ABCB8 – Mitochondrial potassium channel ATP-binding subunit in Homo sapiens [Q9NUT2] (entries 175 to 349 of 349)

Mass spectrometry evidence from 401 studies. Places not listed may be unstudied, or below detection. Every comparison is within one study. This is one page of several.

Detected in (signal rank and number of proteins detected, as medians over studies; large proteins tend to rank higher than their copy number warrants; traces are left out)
22Rv1 cells [#3700 of 6300 (4 studies, 1700 to 4300)]
GP2d cells [#3700 of 6200 (1 study)]
esophagus [#3600 of 5900 (2 studies, 3400 to 3900)]
fibroblasts (Homo sapiens with Human betaherpesvirus 5) [#3900 of 6900 (1 study)]
AMO-1 cells [#3400 of 5300 (1 study)]
endothelial colony forming cells [#4300 of 8300 (1 study)]
Jurkat cells [#4100 of 7500 (8 studies, middle half 3900 to 4700)]
NCI-H1975 cells [#4300 of 7900 (1 study)]
HFFF-TERT fibroblasts (Homo sapiens with Human betaherpesvirus 5) [#4200 of 7800 (1 study)]
dermal fibroblasts [#3900 of 6400 (3 studies, 2700 to 5400)]
DAOY cells [#3700 of 5900 (2 studies, 3300 to 4200)]
skin organoid epidermis [#4100 of 7100 (1 study)]
peripheral blood AML blasts [#3600 of 5500 (1 study)]
KCNR cells [#4600 of 8700 (1 study)]
HT-1080 cells [#4500 of 8500 (2 studies, 3800 to 5300)]
CaOV3 cells [#3500 of 5000 (1 study)]
PC-3 cells [#4400 of 7900 (2 studies, 4300 to 4500)]
NCI-H929 cells [#4600 of 8500 (1 study)]
HUVEC [#4700 of 8900 (2 studies, 3900 to 5500)]
metastatic pancreatic ductal adenocarcinoma tumor [#4100 of 7000 (1 study)]
liver metastasis [#4200 of 7000 (1 study)]
Huh7 cells [#4400 of 7600 (7 studies, 3000 to 5100)]
iPSC-derived macrophages [#4800 of 9100 (1 study)]
HT-29 cells [#4600 of 8300 (4 studies, 4200 to 5800)]
colon organoids [#4300 of 7500 (1 study)]
renal proximal tubular epithelial cells [#4400 of 7500 (1 study)]
hippocampal graft (Homo sapiens with Mus musculus) [#4400 of 7600 (1 study)]
HEK293 cells [#4300 of 7200 (7 studies, 2100 to 6300)]
PANC-1 cells [#4600 of 8400 (1 study)]
renal proximal tubular epithelial cells (Homo sapiens with BK polyomavirus) [#4400 of 7500 (1 study)]
iPSC-derived astrocytes [#4200 of 6800 (3 studies, 3100 to 4900)]
Ramos cells [#4200 of 6700 (2 studies, 3900 to 4500)]
HAP1 cells [#4400 of 7200 (6 studies, 3900 to 5800)]
induced neurons [#4900 of 8700 (2 studies, 3900 to 5800)]
Huh7 cells (Homo sapiens with Severe acute respiratory syndrome coronavirus 2) [#4500 of 7600 (1 study)]
1321N1 cells [#5400 of 11000 (1 study)]
A549-ACE2 cells [#4200 of 6300 (1 study)]
SW480 cells [#4600 of 7700 (4 studies, 2800 to 5500)]
MDA-MB-468 cells [#4900 of 8800 (2 studies, 4400 to 5500)]
RKO cells [#4500 of 7300 (1 study)]
glioblastoma cells [#4500 of 7200 (3 studies, 1500 to 4800)]
HCT116 cells [#4600 of 7400 (7 studies, 950 to 5600)]
SH-SY5Y cells [#5000 of 8600 (8 studies, middle half 4000 to 5000)]
HaCaT cells [#5100 of 9000 (2 studies)]
gastric cancer cell lines [#4700 of 7500 (1 study)]
Calu-3 cells (Homo sapiens with Severe acute respiratory syndrome coronavirus 2) [#4600 of 7400 (1 study)]
A549-ACE2 cells (Homo sapiens with Severe acute respiratory syndrome coronavirus 2) [#4300 of 6300 (1 study)]
Caco-2 cells (Homo sapiens with Severe acute respiratory syndrome coronavirus 2) [#4700 of 7400 (1 study)]
HEK293T cells [#4800 of 7600 (10 studies, middle half 3900 to 5600)]
urothelial cells (Homo sapiens with BK polyomavirus) [#4800 of 7500 (1 study)]
SNU-423 cells [#4500 of 6600 (1 study)]
Calu-3 cells [#4800 of 7400 (2 studies, 4500 to 5100)]
head and neck squamous cell carcinoma tumor [#5300 of 9200 (1 study)]
ovarian tumor [#5000 of 8100 (2 studies, 4200 to 5900)]
GAMG cells [#4700 of 7000 (2 studies, 4400 to 4900)]
induced pluripotent stem cells [#5000 of 7900 (6 studies, 4200 to 6600)]
Hep3B2.1-7 cells [#4500 of 6600 (1 study)]
urothelial cells [#4800 of 7500 (1 study)]
iPSC-derived neurons [#4900 of 7600 (2 studies, 4600 to 5200)]
H441 cells [#4900 of 7600 (1 study)]
organotypic epidermis [#4600 of 6700 (1 study)]
OV231 cells [#4800 of 7200 (1 study)]
JJN-3 cells [#5200 of 8400 (1 study)]
293T cells [#5000 of 7600 (1 study)]
293T cells (Homo sapiens with Severe acute respiratory syndrome coronavirus 2) [#5000 of 7600 (1 study)]
prostate cancer organoids [#4800 of 7100 (1 study)]
embryonic stem cells [#5300 of 8300 (2 studies, 4000 to 6500)]
MAST109 cells [#5400 of 8700 (1 study)]
KYSE-270 cells [#5300 of 8300 (1 study)]
Mast97 cells [#5400 of 8700 (1 study)]
TT cells [#5300 of 8100 (1 study)]
RC-K8 cells [#5300 of 7800 (1 study)]
cholangiocytes [#5200 of 7500 (1 study)]
A375 cells [#5400 of 8100 (3 studies, 3100 to 5600)]
SU.86.86 cells [#5300 of 7900 (1 study)]
D283 Med cells [#5900 of 9600 (1 study)]
A431 cells [#5400 of 8000 (2 studies, 5400 to 5500)]
HMy2.C1R cells [#5400 of 7700 (1 study)]
iPSC-derived dopaminergic neurons [#5700 of 8800 (1 study)]
pancreatic tumor [#5700 of 8200 (2 studies, 5300 to 6100)]
mobilized peripheral blood CD34+ cells [#5700 of 8300 (1 study)]
Merkel cell carcinoma xenograft tumor (Homo sapiens with Mus musculus) [#6600 of 11000 (1 study)]

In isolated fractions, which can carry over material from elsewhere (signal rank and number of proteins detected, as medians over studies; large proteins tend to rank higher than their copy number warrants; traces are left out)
SH-SY5Y cells, mitochondria [#410 of 3000 (1 study)]
K562 cells, mitochondria [#440 of 3100 (1 study)]
adipocytes, mitochondria [#460 of 2000 (1 study)]
glioblastoma cells, mitochondria-associated membranes [#1800 of 7500 (1 study)]

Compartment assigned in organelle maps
mitochondrion [NCI-H1568 cells, NCI-H1975 cells, NCI-H2009 cells, NCI-H727 cells, Flp-In 293 cells, MRC-5 cells, fibroblasts, liver, HEK293 cells, SGBS adipocytes, THP-1 cells, iNeurons, A549 cells]
mitochondrial membrane [HCC827 cells, MCF7 cells, NCI-H322 cells, U251 cells]

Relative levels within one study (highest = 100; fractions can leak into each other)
biliary tract cancer cell lines 100, central nervous system cancer cell lines 53, skin cancer cell lines 46, liver cancer cell lines 43, down to autonomic ganglia cancer cell lines 18
SK-BR-3 cells 100, HCC1569 cells 79, MCF7 cells 51, HCC1954 cells 50, down to HCC1187 cells 38
HCC2157 cells 100, MDA-MB-468 cells 41, SUM185PE cells 40, BT-549 cells 40, down to HCC1599 cells 32
hepatocytes 100, hepatic stellate cells 15, liver sinusoidal endothelial cells 11, Kupffer cells 10
SH-4 cells 100, SK-MEL-3 cells 89, SK-MEL-1 cells 65, RPMI-7951 cells 41, down to A375 cells 33
K562 cells 100, Jurkat cells 71, NCI-H1975 cells 65, SK-MEL-2 cells 56, down to SK-MEL-147 cells 18
Jurkat cells 100, LNCaP cells 64, MCF7 cells 50, K562 cells 48, down to U2OS cells 7
K562 cells 100, MOLM-16 cells 83, NOMO-1 cells 43
fractions of HEK293T cells: whole 100, SEC61b-positive ER membrane vesicles 98, microsomes 51
fractions of MDA-MB-231 cells: motile vesicles 100, large extracellular vesicles 98, blebbisomes 77, small extracellular vesicles 5

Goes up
A922500 (DGAT1 inhibitor, 72 h) vs untreated — human A375 melanoma cells — 1.6× (n=3)
3D culture vs 2D adherent culture, control shGFP cells — human A673 Ewing sarcoma cells — 1.4× (n=3)
adipogenic differentiation (14 days) vs undifferentiated — human bone marrow-derived mesenchymal stromal cells expanded in culture — quantified only in Adipocytes (n=5)
cortical organoids (IDMA medium) vs undifferentiated iPSCs — 10-week cortical organoids differentiated from human induced pluripotent stem cells vs human induced pluripotent stem cells (UCLiOO017-A-1 line) — 2.8× (n=3)
cortical organoids (BrainPhys medium) vs undifferentiated iPSCs — 10-week cortical organoids differentiated from human induced pluripotent stem cells vs human induced pluripotent stem cells (UCLiOO017-A-1 line) — 2.3× (n=3)
conversion into adipocyte-like cells vs non-converted fibroblasts — normal human dermal fibroblasts cultured in vitro — quantified only in Adipocyte-like (n=6)
14 days of differentiation (PBS) vs undifferentiated — human neural stem cells differentiated in culture for 14 days vs human neural stem cells in culture — quantified only in PBS (n=3)
rosiglitazone vs solvent control — adipocytes differentiated in culture from stromal vascular fraction cells of human subcutaneous adipose tissue — 4.7× (n=7)
DMAC1 knockout vs wild type — human HEK293T cells — 1.5× (n=3)
HCMV infection (72 h) vs mock, in ZAP knockout cells — human HFF-1 foreskin fibroblasts — quantified only in KO HCMV 72h (n=4)
RSL3 vs vehicle (DMSO) — human HT-1080 fibrosarcoma cells — 1.4× (n=3)
serum starvation (0.01% FBS, 1 day) vs complete medium — proliferative early-passage human IMR90 lung fibroblasts — 1.7× (n=3)
induced hepatocytes vs iPSCs, both control — induced hepatocytes differentiated from human iPSCs in culture vs human induced pluripotent stem cells — 1.8× (n=5)
day 60 vs day 5 of maturation, cTnC D65A mutant — human iPSC-derived cardiomyocytes — quantified only in D65A day 60 flat (n=3)
day 17 of differentiation vs day 0 — human induced pluripotent stem cells differentiated into keratinocytes in culture — 2.7× (n=5)
day 7 of neuronal differentiation vs undifferentiated iPSCs — human KOLF2.1J iPSCs differentiated into neurons in culture — 2.4× (n=5)
day 28 of neuronal differentiation vs undifferentiated iPSCs — human KOLF2.1J iPSCs differentiated into neurons in culture — 3× (n=5)
day 7 of differentiation vs day 0 iPSCs — human Ff-I01 iPSCs differentiated into hepatocyte-like cells in 2D culture — 1.6× (n=3)
day 11 of differentiation vs day 0 iPSCs — human Ff-I01 iPSCs differentiated into hepatocyte-like cells in 2D culture — 1.8× (n=3)
day 13 of differentiation vs day 0 iPSCs — human Ff-I01 iPSCs differentiated into hepatocyte-like cells in 2D culture — 3.2× (n=3)
day 17 of differentiation vs day 0 iPSCs — human Ff-I01 iPSCs differentiated into hepatocyte-like cells in 2D culture — 8.5× (n=2)
day 21 of differentiation vs day 0 iPSCs — human Ff-I01 iPSCs differentiated into hepatocyte-like cells in 2D culture — 5.6× (n=3)
differentiation day 3 (72 h) vs proliferating myoblasts (day -1) — immortalized human KM155C25 skeletal muscle satellite cells — 1.3× (n=3)
differentiation day 4 (96 h) vs proliferating myoblasts (day -1) — immortalized human KM155C25 skeletal muscle satellite cells — 1.4× (n=3)
hepatocellular carcinoma vs intrahepatic cholangiocarcinoma on normal liver — fresh-frozen tumour tissue from patients with liver or bile duct cancers — 4.7× (n=6)
compound T (48 h) vs DMSO — human LNCaP cells — 1.9× (n=3)
STARD7 shRNA knockdown vs control shRNA — human MCF7 breast cancer cells — 1.7× (n=3)
hydroxychloroquine vs water control — human MIA PaCa-2 pancreatic cancer cells — quantified only in HCQ (n=3)
JWJ-01-306 (5 days) vs DMSO — human pancreatic ductal adenocarcinoma cells — 1.7× (n=3)
5 uM brequinar (24 h) vs DMSO — human PaTu-8988T pancreatic cancer cells — 1.5× (n=3)
long-term zinc treatment vs untreated — human PC-3 prostate cancer cells — 2.2× (n=3)
compound T (48 h) vs DMSO — human PC3 cells — 1.6× (n=3)
day 8 vs day 0 of neuronal induction, 2D culture — human ReNcell neural stem cells differentiated into neurons — 1.5× (n=2)
day 18 vs day 0 of neuronal induction, 2D culture — human ReNcell neural stem cells differentiated into neurons — 1.7× (n=2)
FT671 vs DMSO, undifferentiated — human SH-SY5Y neuroblastoma cells — 1.7× (n=3)
retinoic acid in 10% FBS for 6 days vs undifferentiated — human SH-SY5Y neuroblastoma cells — 6.2× (n=3)
retinoic acid then retinoic acid plus TPA in 10% FBS for 6 days vs undifferentiated — human SH-SY5Y neuroblastoma cells — 3.9× (n=3)
acidic pH 6.4 vs pH 7.4, both in hypoxia — human SW1222 colorectal cancer cells — 1.5× (n=3)
PMA-differentiated M0 macrophages vs undifferentiated THP-1 monocytes — PMA-differentiated human THP-1 macrophages vs human THP-1 cells — 5.7× (n=3)
2% DMSO vs N2B27 medium without DMSO — human naive pluripotent stem cells differentiated in 2D culture toward trophectoderm — 1.6×
DON vs untreated — human U937 promonocytic cells — 1.4× (n=3)
DON plus prostratin vs untreated — human U937 promonocytic cells — 1.3× (n=3)

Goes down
PeS-9 (4 µM, 48 h) vs DMSO vehicle — human 22Rv1 prostate cancer cells — 1.6× (n=3)
embryoid bodies vs iPSCs — embryoid bodies differentiated from human hi12 iPSCs vs human hi12 induced pluripotent stem cells — 2× (n=3)
indisulam (24 h) vs DMSO — human HCT116 cells — 1.7× (n=6)
MFN2 knockout vs wild type — human HEK293 cells — 1.9× (n=5)
HNF4A DNA-binding domain deletion vs wild type, at day 9 — hepatic progenitor cells (day 9 of differentiation) derived from human embryonic stem cells — 1.6× (n=4)
day 2 vs day 0 of neuronal differentiation — H9 human embryonic stem cells differentiating into induced neurons by NGN2 induction — 1.3× (n=2)
day 4 vs day 0 of neuronal differentiation — H9 human embryonic stem cells differentiating into induced neurons by NGN2 induction — 1.4× (n=2)
day 6 vs day 0 of neuronal differentiation — H9 human embryonic stem cells differentiating into induced neurons by NGN2 induction — 1.8× (n=2)
day 8 vs day 0 of neuronal differentiation — H9 human embryonic stem cells differentiating into induced neurons by NGN2 induction — 2.3× (n=2); this study has 2 more such comparisons
iPSC 201B7 vs parental dermal fibroblasts — human induced pluripotent stem cells 201B7 vs human dermal fibroblasts HDF1388 in culture — 1.6× (n=3)
Crohn's disease vs healthy control — intestinal biopsies (ileum or colon) from newly diagnosed, treatment-naive patients and healthy controls — 1.7× (n=67)
passage 0 vs day 17 of differentiation — human induced pluripotent stem cells differentiated into keratinocytes in culture — 1.6× (n=5)
basal-out suspension culture vs Matrigel culture, both in differentiation medium for 6 days — human jejunal enteroids derived from adult stem cells — 1.7× (n=4)
chronic BRAF-inhibitor resistant vs parental, both DMSO-treated — human K029A melanoma cells — 2× (n=3)
lymphocyte-rich hepatocellular carcinoma vs adjacent normal tissue — formalin-fixed paraffin-embedded liver tissue from patients with hepatocellular carcinoma — 1.7× (n=13)
CL1-5 cell line vs CL1-0 cell line — membrane proteins from human lung adenocarcinoma cell lines — 1.7× (n=3)
long-term estrogen-deprived (LTED) vs parental, both serum-starved and unstimulated — human MCF7 breast cancer cells — 1.7× (n=3)
long-term estrogen-deprived (LTED) cells in their own estrogen-free medium vs parental cells in normal medium — human MCF7 breast cancer cells — 1.8× (n=3)
tamoxifen-resistant (TAMR) cells with 4-hydroxytamoxifen vs parental cells in normal medium — human MCF7 breast cancer cells — 1.6× (n=3)
long-term estrogen deprivation vs parental regular medium — human MCF7 breast cancer cells — 2.2× (n=3)
differentiated vs undifferentiated, wild type — human SH-SY5Y neuroblastoma cells — 2.6× (n=3)
MS chronic inactive lesion vs control white matter — laser-microdissected formalin-fixed post-mortem human brain tissue — quantified only in control white matter (n=3)

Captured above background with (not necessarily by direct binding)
HA-SARS-CoV-2 NSP6 pull-down vs control pull-down — anti-HA pull-downs from human A549 cells expressing HA-tagged viral proteins — quantified only in SARS2 NSP6 (n=4)
FLAG-TOM20 pull-down vs control pull-down — anti-FLAG pull-downs of mitochondria from human HEK293 Flp-In T-REx cells — 2.3× (n=4)
TOMM22-FLAG pull-down vs empty vector pull-down — anti-FLAG pull-downs from mitochondria of human HEK293T cells — quantified only in TOMM22-FLAG (n=4)
TOMM22-FLAG pull-down vs empty vector pull-down, both after tBu-PhoX crosslinking — anti-FLAG pull-downs from mitochondria of human HEK293T cells — quantified only in TOMM22-FLAG crosslinked (n=5)
AFG3L2-His pull-down vs cells without His-tagged bait — anti-His pull-downs from human HEK293T Flp-In T-REx cells after DSP cross-linking and digitonin lysis — 4× (n=4)
AFG3L2 E408Q-His pull-down vs cells without His-tagged bait — anti-His pull-downs from human HEK293T Flp-In T-REx cells after DSP cross-linking and digitonin lysis — 3.6× (n=4)
mEGFP-SEC22B pull-down vs mEGFP alone pull-down — GFP-Trap pull-downs from lentivirally transduced human HUVECs — quantified only in SEC22B-GFP (n=3)

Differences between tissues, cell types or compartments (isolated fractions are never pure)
density fraction 7 (mitochondria-enriched EVs) vs fraction 4 (endo-lysosomal-enriched EVs) — extracellular vesicles isolated by density gradient from postmortem brain tissue of individuals with Alzheimer's disease — 2.2× higher (n=8)
membrane/organelle fraction vs cytosol, resting cells — Homo sapiens CD4+ T cells — 3.2× higher (n=3)
microsomes vs cell lysate — human HEK293T cells expressing cleavable epitope-tagged SEC61b — 1.8× lower (n=3)
hepatic stellate cells vs hepatocytes — Homo sapiens — 6.3× lower (n=3)
liver sinusoidal endothelial cells vs hepatocytes — Homo sapiens — 8.8× lower (n=3)
MoVes vs small EVs — extracellular vesicles from human MDA-MB-231 breast cancer cells — 19× higher (n=3)